**Homo sapiens CDH5 – Cadherin-5 [P33151]**

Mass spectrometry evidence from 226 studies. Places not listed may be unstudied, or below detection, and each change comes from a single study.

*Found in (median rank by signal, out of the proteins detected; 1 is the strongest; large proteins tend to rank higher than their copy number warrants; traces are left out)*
  lung microvascular endothelial cells | no. 61 of 4600 (1 study)
  endothelial colony forming cells | no. 380 of 8300 (1 study)
  cardiac endothelial cells | no. 500 of 8400 (1 study)
  blood outgrowth endothelial cells | no. 540 of 8300 (1 study)
  lung endothelial cells | no. 570 of 8500 (1 study)
  aortic endothelial cells | no. 490 of 6100 (2 studies, 280 to 710)
  kidney endothelial cells | no. 630 of 8500 (1 study)
  brain endothelial cells | no. 680 of 8500 (1 study)
  endothelial cells | no. 520 of 4300 (1 study)
  liver endothelial cells | no. 730 of 8400 (1 study)
  dermal lymphatic endothelial cells | no. 620 of 4600 (1 study)
  follicular fluid | no. 290 of 980 (1 study)
  umbilical vein endothelial cells | no. 720 of 5600 (4 studies, 370 to 1100)
  HUVEC | no. 760 of 6000 (7 studies, 370 to 4200)
  blood plasma | no. 210 of 440 (33 studies, middle half 200 to 240)
  drain fluid | no. 400 of 1500 (1 study)
  blood serum | no. 220 of 440 (16 studies, middle half 210 to 240)
  internal thoracic artery endothelial cells | no. 590 of 3000 (1 study)
  amniotic fluid | no. 450 of 1700 (2 studies, 420 to 490)
  placenta | no. 500 of 2000 (2 studies, 240 to 770)
  lymph node perfusate | no. 440 of 1500 (1 study)
  brain microvascular endothelial cells | no. 970 of 6500 (2 studies, 510 to 1400)
  coronary artery endothelial cells | no. 770 of 3900 (4 studies, 500 to 1000)
  iPSC-derived endothelial cells | no. 1100 of 6700 (1 study)
  thoracic aorta | no. 1100 of 6800 (1 study)
  placenta barrier model | no. 1100 of 7000 (1 study)
  synovial fluid | no. 300 of 490 (1 study)
  aqueous humor | no. 460 of 1100 (3 studies, 450 to 560)
  EA.hy926 cells | no. 1200 of 7900 (2 studies)
  surgical drain fluid | no. 580 of 1700 (1 study)
  placental villi (Homo sapiens with Zika virus) | no. 900 of 3200 (1 study)
  subcutaneous adipose tissue | no. 1000 of 3900 (3 studies, 490 to 1300)
  dermal microvascular endothelial cells | no. 1400 of 6500 (1 study)
  3D intestinal model | no. 580 of 1100 (1 study)
  cerebrospinal fluid | no. 580 of 1000 (14 studies, middle half 500 to 670)
  3D intestinal model (Homo sapiens with Entamoeba histolytica) | no. 660 of 1200 (1 study)
  placental villi | no. 1100 of 3200 (1 study)
  Hs 766T cells | no. 1000 of 2700 (1 study)
  urine | no. 840 of 1500 (5 studies, 560 to 1100)
  gingival crevicular fluid (Homo sapiens with microbial community) | no. 1100 of 2500 (1 study)
  breast | no. 1600 of 5000 (2 studies, 1600 to 1700)
  BT-20 cells | no. 2100 of 8100 (1 study)
  liver sinusoidal endothelial cells | no. 2000 of 6800 (1 study)
  kidney | no. 1800 of 5400 (2 studies, 960 to 2600)
  ECRF24 cells | no. 1400 of 3300 (1 study)
  lung | no. 1400 of 3200 (6 studies, 1200 to 1600)
  lung alveoli | no. 1000 of 1700 (1 study)
  metastatic pancreatic ductal adenocarcinoma tumor | no. 2100 of 7000 (1 study)
  skin | no. 1900 of 5200 (3 studies, 870 to 2100)
  trophoblast stem cells | no. 1900 of 5200 (2 studies, 1900 to 2000)
  heart left ventricle | no. 2200 of 6800 (2 studies, 1700 to 2700)
  aortic valve | no. 1800 of 3800 (1 study)
  meninges | no. 1700 of 3100 (1 study)
  left ventricle | no. 2100 of 5000 (5 studies, 1200 to 2600)
  visceral adipose tissue | no. 1600 of 2500 (1 study)
  pleura | no. 2400 of 5500 (1 study)
  colon | no. 2300 of 4800 (1 study)
  heart | no. 2200 of 4300 (2 studies, 1800 to 2500)
  nasal mucosa | no. 2100 of 4000 (1 study)
  myocardium | no. 2700 of 6000 (1 study)
  right atrium | no. 2600 of 5200 (2 studies, 2400 to 2800)
  interventricular septum | no. 2700 of 5400 (1 study)
  breast tumor | no. 2600 of 4900 (1 study)
  adrenal gland | no. 3100 of 6900 (2 studies, 2600 to 3600)
  BeWo b30 cells | no. 2400 of 4000 (1 study)
  NCI-H1568 cells | no. 3200 of 7200 (1 study)
  skull | no. 2500 of 4200 (2 studies, 2000 to 3000)
  left atrium | no. 2800 of 5300 (1 study)
  soleus muscle | no. 2700 of 4700 (2 studies, 2000 to 3400)
  carotid atherosclerotic plaque | no. 2600 of 4400 (1 study)
  kidney tubules | no. 2800 of 5000 (1 study)
  HMEC-1 cells | no. 2300 of 3300 (1 study)
  pancreatic islets | no. 3300 of 6900 (1 study)
  skeletal muscle | no. 2800 of 4700 (3 studies, 2100 to 3100)
  kidney cortex | no. 3300 of 6200 (1 study)
  hCMEC/D3 cells | no. 3200 of 5500 (2 studies, 1800 to 4600)
  lentoid bodies | no. 4100 of 8700 (1 study)
  bronchoalveolar lavage fluid | no. 3000 of 4600 (1 study)
  exocrine pancreas | no. 3600 of 6700 (1 study)
  temporal artery | no. 2900 of 4200 (1 study)
  melanoma | no. 3900 of 7300 (1 study)
  pancreas | no. 3600 of 6300 (2 studies, 2900 to 4300)
  liver | no. 3600 of 6000 (6 studies, 3100 to 5300)
  medulloblastoma | no. 4300 of 8200 (1 study)
  lung tumor | no. 3900 of 6600 (3 studies, 1800 to 4200)
  medulloblastoma tumor | no. 4400 of 8300 (1 study)
  embryoid bodies | no. 4600 of 8900 (1 study)
  SW1990 cells | no. 4500 of 7000 (1 study)
  pancreatic tumor | no. 4900 of 8200 (2 studies)
  kidney tubulointerstitium | no. 4500 of 6800 (1 study)
  liver metastasis | no. 4800 of 7000 (1 study)
  pancreatic neuroendocrine neoplasm | no. 4900 of 7000 (1 study)
  colorectal tumor | no. 6800 of 10000 (1 study)

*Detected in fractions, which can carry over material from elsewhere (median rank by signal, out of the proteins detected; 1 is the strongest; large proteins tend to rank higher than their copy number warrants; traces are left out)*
  blood vessel organoids, secretome | no. 82 of 510 (1 study)
  HUVEC, culture medium | no. 240 of 3100 (1 study)
  blood serum, depleted of abundant proteins | no. 150 of 960 (6 studies, 130 to 170)
  blood plasma, depleted of abundant proteins | no. 160 of 760 (19 studies, middle half 120 to 180)
  coronary artery endothelial cells, nucleus | no. 200 of 1200 (1 study)
  pancreatic cancer cell lines, culture medium | no. 520 of 4100 (1 study)
  cerebral cortex, microvessels | no. 680 of 6100 (1 study)
  cerebrospinal fluid, bead-enriched fraction | no. 340 of 1500 (1 study)
  blood, depleted of abundant proteins | no. 300 of 1100 (1 study)
  lung cancer cell lines, culture medium | no. 1100 of 4100 (1 study)

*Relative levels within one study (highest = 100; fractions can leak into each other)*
  HBMEC/ciB cells plasma membrane 100, HBMEC/ciB cells crude membranes 58, hCMEC/D3 cells plasma membrane 43, hCMEC/D3 cells crude membranes 27
  HCC1954 cells 100, BT-549 cells 36, HCC1937 cells 33, HCC1187 cells 29, down to LCC2 cells 21
  BT-20 cells 100, SUM149PT cells 42, HCC1419 cells 27, MCF7 cells 18, down to MDA-MB-157 cells 14
  embryoid bodies 100, foreskin fibroblasts 28, embryonic stem cells 25
  stromal vascular fraction 100, white adipose tissue 96, adipocytes 22

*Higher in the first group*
  MIS-C fully recovered vs MIS-C acute stage [blood plasma of children]: 1.5x (n=8)
  preterm vs term birth, on day 1 of life [circulating extracellular vesicles from blood plasma of preterm neonates vs circulating extracellular vesicles from blood plasma of term neonates]: 2.5x (n=5)
  4 months after COVID-19 vs acute phase [serum from human adults depleted of abundant proteins]: 1.9x (n=16)
  3 months postpartum vs third trimester of pregnancy [serum from mothers in a mother-infant cohort]: 1.5x (n=22)
  subarachnoid hemorrhage vs control [cerebrospinal fluid from human patients]: 1.6x (n=4)
  1% O2 vs 20% O2 for 7 days [primary human coronary artery endothelial cells cultured for 7 days]: 1.7x (n=5)
  embryoid body differentiation vs undifferentiated stem cells [embryoid bodies differentiated from human HS980 embryonic stem cells vs human HS980 embryonic stem cells]: 3.9x (n=3)
  iPSC-derived endothelial cells (day 21) vs undifferentiated iPSCs [human iPSC-derived endothelial cells vs human induced pluripotent stem cells]: quantified only in iEC (n=3)
  recipients 4 weeks after transplantation vs donors before transplantation [urine of people in living kidney transplantation]: 2.6x (n=23)
  reconditioning with whole blood vs decellularized [tissue-engineered human veins]: 4.2x (n=15)

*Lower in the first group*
  adrenocortical tumour vs normal adrenal tissue [adrenal gland tissue from children]: 1.8x (n=32)
  COVID-19 patients vs healthy controls [high-abundance-protein-depleted serum from adult humans]: 1.4x (n=7)
  12 months of age vs 3 months of age [serum from infants in a mother-infant cohort]: 1.8x (n=22)
  triple-negative breast tumor vs matched adjacent non-tumor tissue [surgically resected breast tissue from patients with triple-negative breast cancer]: 5.7x (n=9)
  lung tumor vs normal tumor-adjacent tissue [lung tissue of non-small cell lung cancer patients]: 4.7x (n=25)

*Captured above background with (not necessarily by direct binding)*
  nanoparticle set B enrichment vs no nanoparticles [human cerebrospinal fluid peptides in the flow-through of mixed-mode anion exchange glycopeptide enrichment]: 4.5x (n=2)
  wild-type VE-cadherin-GFP pull-down vs GFP alone [anti-GFP pull-downs from lentivirally transduced human umbilical vein endothelial cells (HUVECs)]: 170x (n=3)

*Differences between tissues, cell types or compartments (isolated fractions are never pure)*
  primary adipocytes vs stromal vascular fraction [Homo sapiens]: 4.5x lower (n=7)
  P1 subpopulation vs unfractionated bulk sEVs [Homo sapiens cardiac progenitor cells extracellular vesicles]: 1.5x lower (n=4)
  isolated cerebral vessels vs bulk cortical tissue [cortical brain tissue of healthy adult humans]: 19x higher (n=4)
  fibroblastic foci vs IPF alveoli [laser-capture microdissected formalin-fixed lung tissue from humans]: 9x lower (n=12)
  plasma membrane vs crude membrane in HBMEC/ciB cells [Homo sapiens HBMEC/ciB cells]: 1.6x higher (n=3)
  HBMEC/ciB vs hCMEC/D3 plasma membrane [Homo sapiens plasma membrane]: 2.3x higher (n=3)
  plasma membrane vs crude membrane in hCMEC/D3 cells [Homo sapiens hCMEC/D3 cells]: 1.5x higher (n=3)
  immortalized HCMEC/D3 cells vs primary HBMVEC [Homo sapiens]: 5.5x lower (n=3)
  HUVECs vs iPSCs [Homo sapiens]: quantified only in HUVEC (n=3)
  skull vs pelvis [Homo sapiens]: 3.2x higher (n=15)
  skull vs vertebra [Homo sapiens]: 1.6x higher (n=15)
  subacromial bursa vs supraspinatus tendon [Homo sapiens]: 1.8x higher (n=7)